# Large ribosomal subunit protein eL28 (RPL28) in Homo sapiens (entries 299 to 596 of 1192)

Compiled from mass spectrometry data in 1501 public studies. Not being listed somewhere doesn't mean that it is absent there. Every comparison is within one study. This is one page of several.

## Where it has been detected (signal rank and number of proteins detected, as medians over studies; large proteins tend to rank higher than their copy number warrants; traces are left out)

- oral squamous cell carcinoma — rank 430 of 4600 (1 study)
- ovarian clear cell carcinoma cells — rank 500 of 6100 (1 study)
- epithelial cells — rank 340 of 2900 (1 study)
- iPSC-derived neuronal cells — rank 560 of 7600 (1 study)
- HCC1937 cells — rank 410 of 4100 (1 study)
- EA.hy926 cells — rank 570 of 7900 (2 studies, 450 to 690)
- dermal fibroblasts — rank 470 of 5300 (10 studies, middle half 360 to 810)
- A549-ACE2 cells (Homo sapiens with Severe acute respiratory syndrome coronavirus 2) — rank 490 of 5700 (3 studies, 340 to 1300)
- H4 neuroglioma cells — rank 380 of 3500 (1 study)
- ML-2 cells — rank 490 of 5800 (1 study)
- SNU-C5 cells — rank 580 of 8000 (1 study)
- 2102Ep cells — rank 370 of 3200 (1 study)
- liver metastasis — rank 550 of 7000 (1 study)
- hepatic stellate cells — rank 530 of 6400 (1 study)
- CD8+ T cells — rank 320 of 2400 (4 studies, 140 to 800)
- SeAx cells — rank 390 of 3500 (1 study)
- Ewing sarcoma xenograft tumors (Homo sapiens with Mus musculus) — rank 500 of 5600 (1 study)
- RPE1 cells — rank 370 of 3000 (5 studies, 150 to 1300)
- bone marrow mesenchymal stem cells — rank 420 of 4000 (3 studies, 54 to 460)
- diffuse intrinsic pontine glioma cells — rank 340 of 2600 (1 study)
- NCI-H838 cells — rank 380 of 3100 (1 study)
- HEL cells — rank 500 of 5500 (1 study)
- Hep3B2.1-7 cells — rank 540 of 6600 (1 study)
- SQ20B cells — rank 380 of 3200 (1 study)
- U1 cells (Homo sapiens with Human immunodeficiency virus 1) — rank 540 of 6400 (1 study)
- pancreatic ductal adenocarcinoma cells — rank 260 of 1400 (1 study)
- LX-2 cells — rank 580 of 7300 (2 studies, 110 to 1100)
- esophageal epithelium — rank 340 of 2500 (1 study)
- OVSAHO cells — rank 480 of 5000 (1 study)
- THP-1 cells — rank 460 of 4400 (19 studies, middle half 250 to 890)
- stem cell-derived cerebral organoids — rank 510 of 5600 (1 study)
- podocytes — rank 360 of 2700 (2 studies, 300 to 420)
- lung microvascular endothelial cells — rank 470 of 4600 (1 study)
- OCI-AML3 cells — rank 500 of 5100 (2 studies, 380 to 620)
- OMM2.5 cells — rank 410 of 3400 (1 study)
- Panc-1 cells — rank 520 of 5300 (9 studies, middle half 230 to 660)
- PC-3 and PC-3M cells — rank 360 of 2600 (1 study)
- T-REx-293 cells — rank 600 of 7100 (2 studies, 190 to 1000)
- THP-1 macrophages (Homo sapiens with Vaccinia virus) — rank 610 of 7200 (1 study)
- fibroblasts (Homo sapiens with human cytomegalovirus) — rank 580 of 6600 (1 study)
- LN-18 cells — rank 340 of 2300 (1 study)
- bone marrow mesenchymal progenitor cells — rank 420 of 3500 (1 study)
- CA1 region of hippocampus — rank 530 of 5300 (1 study)
- articular cartilage — rank 450 of 3800 (2 studies, 340 to 550)
- thyroid gland — rank 460 of 4000 (3 studies, 300 to 560)
- Hs 766T cells — rank 350 of 2400 (2 studies, 260 to 450)
- 786-O cells — rank 340 of 2200 (1 study)
- Huh-7 Lunet cells — rank 380 of 2700 (1 study)
- SK-N-BE(2) cells (Homo sapiens with Human alphaherpesvirus 3) — rank 540 of 5600 (1 study)
- iPSC-derived neural cells — rank 660 of 8300 (1 study)
- HK-2 cells (Homo sapiens with Severe acute respiratory syndrome coronavirus 2) — rank 480 of 4300 (1 study)
- pancreatic islets — rank 500 of 4700 (3 studies, 210 to 780)
- placental villi (Homo sapiens with Zika virus) — rank 420 of 3200 (1 study)
- melanoma — rank 630 of 7300 (3 studies, 330 to 790)
- kidney tubular epithelial cells — rank 710 of 9200 (1 study)
- SUIT-2 cells — rank 360 of 2300 (2 studies, 240 to 480)
- Caki-1 cells — rank 360 of 2300 (2 studies, 240 to 470)
- dermal lymphatic endothelial cells — rank 510 of 4600 (1 study)
- lung — rank 510 of 4700 (7 studies, 320 to 1300)
- MM6 cells — rank 580 of 5900 (1 study)
- HPDE cells — rank 380 of 2500 (1 study)
- Huh1 cells — rank 570 of 5900 (2 studies, 230 to 920)
- MNT-1 cells — rank 570 of 5800 (2 studies, 410 to 720)
- duodenum — rank 270 of 1300 (2 studies, 260 to 290)
- SK-N-SH cells (Homo sapiens with Severe acute respiratory syndrome coronavirus 2) — rank 510 of 4600 (1 study)
- HFF-1 cells (Homo sapiens with Monkeypox virus) — rank 410 of 3000 (1 study)
- MCF7 cells — rank 490 of 4200 (35 studies, middle half 310 to 580)
- PL45 cells — rank 380 of 2500 (1 study)
- intracellular in epithelial cells (Pseudomonas aeruginosa with Homo sapiens) — rank 500 of 4200 (1 study)
- BT-474 cells — rank 580 of 5800 (4 studies, 210 to 1700)
- foreskin fibroblasts — rank 420 of 3000 (3 studies, 380 to 1700)
- 22Rv1 cells — rank 550 of 5100 (8 studies, middle half 400 to 600)
- keratinocytes — rank 490 of 4100 (6 studies, 220 to 620)
- CD3+ T cells — rank 430 of 3100 (1 study)
- OE19 cells — rank 440 of 3200 (1 study)
- aortic smooth muscle cells — rank 560 of 5300 (1 study)
- RS4;11 cells — rank 590 of 5800 (1 study)
- Mono-Mac-6 cells — rank 600 of 6000 (1 study)
- HaCaT cells (Homo sapiens with Human alphaherpesvirus 1) — rank 590 of 5800 (1 study)
- U251 cells — rank 570 of 5400 (3 studies, 570 to 760)
- glioblastoma — rank 550 of 5000 (6 studies, 380 to 2500)
- iPSC-derived astrocytes (Homo sapiens with JC polyomavirus) — rank 680 of 7600 (1 study)
- AML blasts — rank 590 of 5800 (2 studies, 380 to 810)
- thoracic aorta — rank 650 of 6800 (1 study)
- osteoblasts — rank 660 of 7100 (1 study)
- organotypic epidermis — rank 640 of 6700 (1 study)
- maternal-fetal contact region — rank 280 of 1200 (1 study)
- NCI-H660 cells — rank 770 of 9500 (1 study)
- neuroblastoma cells — rank 410 of 2700 (2 studies, 400 to 430)
- induced regulatory T cells — rank 470 of 3500 (1 study)
- KGN cells — rank 510 of 4100 (3 studies, 340 to 540)
- cardiac fibroblasts — rank 450 of 3200 (2 studies, 190 to 710)
- Burkitt lymphoma tumor — rank 560 of 4900 (1 study)
- anterior lens capsule — rank 590 of 5500 (1 study)
- HFF-1 cells — rank 550 of 4700 (4 studies, 250 to 730)
- iPSC-derived neural stem cells — rank 310 of 1500 (1 study)
- UM-UC-3 cells — rank 520 of 4100 (2 studies, 200 to 840)
- HaCaT cells — rank 400 of 2500 (9 studies, middle half 250 to 480)
- HEK293T cells (Homo sapiens with Human immunodeficiency virus 1) — rank 230 of 800 (1 study)
- amniotic fluid cells — rank 420 of 2700 (1 study)
- CD4+CCR6+ T cells — rank 570 of 5000 (1 study)
- NCI-H292 cells — rank 630 of 6000 (1 study)
- brain microvascular endothelial cells — rank 570 of 4900 (5 studies, 280 to 740)
- H1975 cells — rank 450 of 3000 (1 study)
- terminal ileum — rank 320 of 1500 (1 study)
- MOLT-4 cells — rank 610 of 5600 (2 studies, 310 to 920)
- ACHN cells — rank 480 of 3400 (1 study)
- U2OS cells — rank 570 of 4800 (20 studies, middle half 320 to 1000)
- peripheral blood leukemia cells — rank 620 of 5600 (3 studies, 580 to 810)
- colon organoids — rank 600 of 5400 (2 studies, 400 to 810)
- honeycomb cyst airway — rank 490 of 3500 (1 study)
- Caco-2 cells — rank 550 of 4500 (7 studies, 290 to 1000)
- bone marrow-derived mesenchymal stromal cells — rank 210 of 650 (1 study)
- SW480 and SW620 cells — rank 500 of 3700 (1 study)
- CD8+ T cell clones — rank 440 of 2800 (1 study)
- bone marrow mesenchymal stromal cells — rank 580 of 4800 (2 studies, 460 to 690)
- placenta barrier model — rank 690 of 7000 (1 study)
- liver spheroids — rank 500 of 3700 (2 studies, 480 to 530)
- SUP-T1 cells — rank 430 of 2700 (2 studies, 210 to 660)
- olfactory bulb — rank 480 of 3300 (1 study)
- giant cell tumor of bone cells — rank 700 of 7000 (1 study)
- BT-549 cells — rank 640 of 5900 (4 studies, 290 to 1200)
- esophagus — rank 490 of 3400 (5 studies, 200 to 1100)
- KURAMOCHI cells — rank 600 of 5100 (1 study)
- bone marrow leukemic blasts — rank 400 of 2200 (1 study)
- osteosarcoma cells — rank 720 of 7100 (1 study)
- differentiated SH-SY5Y cells — rank 310 of 1300 (1 study)
- C1R cells — rank 400 of 2200 (1 study)
- A673 cells — rank 660 of 5900 (2 studies, 570 to 750)
- cortical organoids — rank 600 of 4800 (5 studies, 450 to 2500)
- iPSC-derived neural stem cells (Homo sapiens with Dengue virus) — rank 330 of 1500 (1 study)
- skin fibroblasts — rank 530 of 3800 (9 studies, middle half 440 to 650)
- U-87 MG cells — rank 620 of 5200 (4 studies, 97 to 1200)
- brainstem organoids — rank 480 of 3000 (1 study)
- THP-1 macrophages — rank 550 of 4000 (10 studies, middle half 520 to 640)
- midbrain organoids — rank 690 of 6300 (1 study)
- A549 cells (Homo sapiens with Influenza B virus) — rank 640 of 5300 (1 study)
- MRC-5 cells (Homo sapiens with Simian adenovirus Y25 with Severe acute respiratory syndrome coronavirus 2) — rank 670 of 5900 (1 study)
- HEK293T cells (Homo sapiens with Human immunodeficiency virus 2) — rank 250 of 820 (1 study)
- iPSC-derived midbrain dopaminergic neurons — rank 720 of 6800 (2 studies, 580 to 870)
- iPSC-derived myoblasts — rank 670 of 5700 (1 study)
- frontal lobe — rank 480 of 3000 (1 study)
- neural stem cells — rank 810 of 8400 (2 studies, 170 to 1500)
- HFF-1 cells (Homo sapiens with Human betaherpesvirus 5) — rank 630 of 5100 (1 study)
- bone marrow stromal cells — rank 470 of 2800 (2 studies, 270 to 660)
- endometrial stromal cells — rank 320 of 1300 (1 study)
- N/TERT keratinocytes — rank 610 of 4700 (1 study)
- choroid plexus organoids — rank 710 of 6300 (1 study)
- RPTEC/TERT1 cells — rank 510 of 3300 (2 studies, 500 to 530)
- A549-hACE2 cells — rank 730 of 6700 (1 study)
- bronchial epithelial cells (Homo sapiens with Severe acute respiratory syndrome coronavirus 2) — rank 660 of 5400 (1 study)
- epidermis — rank 390 of 1900 (3 studies, 170 to 640)
- K029A cells — rank 730 of 6600 (1 study)
- colon goblet cells — rank 740 of 6800 (1 study)
- SK-OV-3 cells — rank 560 of 3900 (5 studies, 290 to 1600)
- Caki-2 cells — rank 410 of 2100 (2 studies, 330 to 490)
- embryoid bodies — rank 770 of 7200 (1 study)
- pancreatic tumor — rank 790 of 7600 (3 studies, 410 to 1000)
- amnion — rank 420 of 2100 (1 study)
- A549 cells (Homo sapiens with Human adenovirus C serotype 5) — rank 680 of 5600 (1 study)
- pancreatic neuroendocrine neoplasm — rank 760 of 7000 (1 study)
- CaOV3 cells — rank 650 of 5000 (1 study)
- MOLT-16 cells — rank 530 of 3400 (1 study)
- bronchial epithelial cells (Homo sapiens with Severe acute respiratory syndrome-related coronavirus) — rank 670 of 5400 (1 study)
- iPSC-derived neural stem cells (Homo sapiens with Zika virus) — rank 350 of 1500 (1 study)
- granulosa cells — rank 580 of 4000 (4 studies, 380 to 1500)
- QBI-293 cells — rank 770 of 7000 (1 study)
- pancreatic stroma — rank 410 of 2000 (1 study)
- cerebral organoids — rank 700 of 5700 (8 studies, middle half 360 to 1000)
- NCI-H1650 cells — rank 540 of 3300 (1 study)
- MKL-1 cells (Homo sapiens with Merkel cell polyomavirus) — rank 580 of 3900 (1 study)
- HD-MB03 cells — rank 610 of 4300 (2 studies, 140 to 1100)
- HGEK-16 gingival keratinocytes — rank 520 of 3100 (1 study)
- jejunal enterocytes — rank 730 of 6200 (1 study)
- EBC-1 cells — rank 780 of 7100 (1 study)
- metastatic tumor — rank 430 of 2100 (1 study)
- A549-hACE2 cells (Homo sapiens with Severe acute respiratory syndrome coronavirus 2) — rank 770 of 6700 (1 study)
- WM989-A6-G3 cells — rank 160 of 280 (1 study)
- PNT1A cells — rank 680 of 5300 (1 study)
- perirhinal cortex — rank 660 of 4900 (1 study)
- LNCaP cells — rank 660 of 5000 (8 studies, middle half 340 to 1300)
- HFFF-TERT fibroblasts (Homo sapiens with Vaccinia virus) — rank 780 of 6900 (2 studies, 520 to 1000)
- tumor — rank 740 of 6200 (1 study)
- patient-derived glioblastoma cells — rank 600 of 4100 (1 study)
- oral squamous cell carcinoma tissue — rank 390 of 1700 (1 study)
- DKFZ-BT40 cells — rank 720 of 5600 (1 study)
- C3A cells — rank 560 of 3400 (1 study)
- LNCaP-abl cells — rank 410 of 1900 (1 study)
- MEL202 R625G-DEG cells — rank 850 of 7900 (1 study)
- HGEK-16 gingival keratinocytes (Homo sapiens with Aggregatibacter actinomycetemcomitans) — rank 550 of 3300 (1 study)
- Capan-2 cells — rank 470 of 2400 (3 studies, 300 to 530)
- Caco-2 cells (Homo sapiens with Severe acute respiratory syndrome coronavirus 2) — rank 680 of 5100 (4 studies, 340 to 1100)
- conventional CD4+ T cells — rank 520 of 3000 (1 study)
- regulatory T cells — rank 540 of 3100 (1 study)
- ECRF24 cells — rank 560 of 3300 (1 study)
- CFPAC-1 cells — rank 450 of 2200 (2 studies, 330 to 570)
- bone marrow reticulocytes — rank 410 of 1700 (1 study)
- induced neurons — rank 750 of 5900 (5 studies, 490 to 930)
- Huh7 cells (Homo sapiens with Poliovirus) — rank 410 of 1800 (1 study)
- mesangial cells — rank 810 of 6800 (1 study)
- HPAC cells — rank 480 of 2400 (3 studies, 360 to 1200)
- glioblastoma stem cells — rank 530 of 2900 (2 studies, 490 to 580)
- air-liquid interface bronchial epithelial cultures (Homo sapiens with Rhinovirus C) — rank 430 of 1900 (1 study)
- pelvis bone marrow — rank 730 of 5500 (1 study)
- HGEK-16 gingival keratinocytes (Homo sapiens with Aggregatibacter aphrophilus) — rank 570 of 3300 (1 study)
- HFFF2 cells (Homo sapiens with Human betaherpesvirus 5) — rank 820 of 6800 (1 study)
- BxPC-3 cells — rank 580 of 3300 (3 studies, 510 to 600)
- HFFF-TERT fibroblasts — rank 820 of 6900 (2 studies, 560 to 1100)
- colorectal tumor — rank 710 of 5100 (4 studies, 320 to 1100)
- skin dermal-epidermal junction — rank 300 of 920 (1 study)
- 1BR3-hTERT cells — rank 860 of 7400 (1 study)
- stem cell-derived cardiomyocyte aggregates — rank 630 of 4000 (1 study)
- skin-derived mast cells — rank 640 of 4100 (1 study)
- Kasumi-1 cells — rank 720 of 5000 (2 studies, 520 to 920)
- monocytes (Homo sapiens with Zika virus) — rank 540 of 2800 (1 study)
- monocyte-derived macrophages — rank 720 of 5000 (8 studies, middle half 570 to 1000)
- HFE145 cells — rank 500 of 2400 (1 study)
- transplanted colon organoids — rank 700 of 4700 (1 study)
- intestine — rank 500 of 2400 (2 studies, 41 to 950)
- jejunal enteroids — rank 840 of 6700 (1 study)
- low-density neutrophils — rank 580 of 3200 (1 study)
- LM3 cells — rank 750 of 5300 (1 study)
- primary hepatocytes — rank 720 of 4900 (3 studies, 380 to 840)
- germinal vesicle oocytes — rank 800 of 6000 (1 study)
- HL-60 cells — rank 650 of 3900 (4 studies, 550 to 990)
- RERF-LC-KJ cells — rank 600 of 3300 (1 study)
- SW48 cells — rank 610 of 3400 (1 study)
- epidermis of skin equivalent — rank 630 of 3700 (1 study)
- H4 cells — rank 760 of 5100 (1 study)
- teratoma — rank 620 of 3400 (1 study)
- astrocytes — rank 670 of 4000 (3 studies, 340 to 910)
- 451Lu cells — rank 670 of 4000 (1 study)
- pancreatic stellate cells — rank 550 of 2600 (2 studies, 280 to 820)
- RD cells (Homo sapiens with Enterovirus A71) — rank 550 of 2600 (1 study)
- peripheral blood AML blasts — rank 800 of 5500 (1 study)
- T47D cells — rank 700 of 4300 (8 studies, middle half 540 to 800)
- MSTO-211H spheroids — rank 200 of 360 (1 study)
- C-28/I2 cells — rank 670 of 3800 (1 study)
- A549 cells (Homo sapiens with Severe acute respiratory syndrome coronavirus 2) — rank 690 of 4100 (4 studies, 310 to 730)
- pancreatic β-like cell spheroids — rank 520 of 2400 (1 study)
- lentoid bodies — rank 1000 of 8700 (1 study)
- ovary — rank 660 of 3600 (2 studies, 560 to 760)
- NB4 cells — rank 780 of 4900 (2 studies, 510 to 1000)
- kidney tubules — rank 780 of 5000 (1 study)
- aortic valve — rank 690 of 3800 (1 study)
- memory T cells — rank 830 of 5500 (1 study)
- LM2 cells — rank 960 of 7400 (1 study)
- bladder cancer cell lines — rank 780 of 4900 (1 study)
- NUGC-4 cells — rank 540 of 2300 (1 study)
- A375R cells — rank 850 of 5600 (1 study)
- A1847 cells — rank 750 of 4400 (1 study)
- cultured adipocytes — rank 880 of 6000 (1 study)
- colorectal cancer organoids — rank 900 of 6200 (3 studies, 610 to 910)
- AC16 cells (Homo sapiens with Severe acute respiratory syndrome coronavirus 2) — rank 750 of 4400 (1 study)
- AsPC-1 cells — rank 720 of 4000 (3 studies, 610 to 1300)
- bile duct — rank 600 of 2800 (2 studies, 370 to 830)
- enteroids — rank 910 of 6300 (1 study)
- menstrual blood-derived mesenchymal stem cells — rank 410 of 1300 (1 study)
- MKN45 cells — rank 570 of 2400 (1 study)
- pelvis — rank 850 of 5400 (1 study)
- MKN cells — rank 550 of 2200 (1 study)
- monocytes — rank 630 of 2900 (4 studies, 220 to 860)
- thyroid — rank 510 of 1900 (3 studies, 500 to 1000)
- iPS cells — rank 680 of 3400 (5 studies, 200 to 930)
- HGEK-16 gingival keratinocytes (Homo sapiens with Aggregatibacter aphrophilus with Aggregatibacter actinomycetemcomitans) — rank 670 of 3300 (1 study)
- hepatocytes — rank 700 of 3500 (7 studies, 260 to 920)
- BPH1 cells — rank 470 of 1600 (1 study)
- retinal pigment epithelium — rank 990 of 7100 (1 study)
- CCRF-CEM cells — rank 710 of 3600 (1 study)
- small airway — rank 610 of 2600 (1 study)
- mature scar — rank 450 of 1400 (1 study)
- adipose tissue mast cells — rank 650 of 3000 (1 study)
- fibroblastic foci — rank 530 of 2000 (2 studies, 490 to 580)
- Panc 10.05 cells — rank 880 of 5500 (1 study)
- breast tumor — rank 730 of 3700 (8 studies, middle half 370 to 980)
- C-33 A cells — rank 440 of 1400 (1 study)
- UPMD2 cells — rank 680 of 3200 (1 study)
- skin — rank 680 of 3200 (12 studies, middle half 400 to 1500)
- alveolar type 2 epithelial cells — rank 610 of 2600 (1 study)
- pheochromocytoma cells — rank 720 of 3600 (1 study)
- pancreatic cancer cells — rank 960 of 6300 (3 studies, 740 to 1100)
- thymus — rank 670 of 3100 (1 study)
- MRC-5 cells — rank 720 of 3500 (3 studies, 280 to 750)
- uterine fluid — rank 600 of 2400 (1 study)
- NB1 cells — rank 1100 of 8300 (2 studies, 600 to 1600)
- decidua — rank 530 of 1900 (1 study)
- ERα-CALUX cells — rank 840 of 4700 (1 study)
- HFFF2 cells — rank 1000 of 6700 (1 study)
- synovial membrane — rank 1000 of 7000 (1 study)
- neural stem cell spheroids — rank 630 of 2600 (1 study)
- HSB-2 cells — rank 710 of 3300 (1 study)
- T2 cells — rank 850 of 4700 (1 study)
- hepatocyte spheroids — rank 710 of 3200 (3 studies, 650 to 1300)
- pancreas — rank 750 of 3600 (6 studies, 140 to 870)
- ARPE-19 cells — rank 1000 of 6600 (2 studies, 330 to 1700)
- DKFZ-BT66 cells — rank 950 of 5700 (1 study)
- epithelium overlying fibroblastic foci — rank 640 of 2500 (1 study)
- LN-229 cells — rank 680 of 2900 (1 study)